**Small molecules in an ethanol extract of Kaesspaetzle, an Austrian cheese noodle dish**

Kaesspaetzle, egg noodles baked with cheese, was extracted in ethanol and analysed by reversed-phase LC-MS/MS in positive ion mode. Identifications come from matching fragment spectra against spectral libraries and cover only a few compounds.

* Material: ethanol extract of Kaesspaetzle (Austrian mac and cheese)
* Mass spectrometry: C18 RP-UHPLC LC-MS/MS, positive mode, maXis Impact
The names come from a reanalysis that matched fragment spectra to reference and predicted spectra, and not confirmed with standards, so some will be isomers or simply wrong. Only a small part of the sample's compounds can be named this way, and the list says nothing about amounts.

* Piperolein B
* Piperylin
* Tryptophan
* Tyrosine
* Valylphenylalanine

Two of the matches, piperolein B and piperylin, are amide alkaloids of black pepper, pointing to seasoning of the dish. Valylphenylalanine is a short peptide of the kind released by protein breakdown during cheese ripening.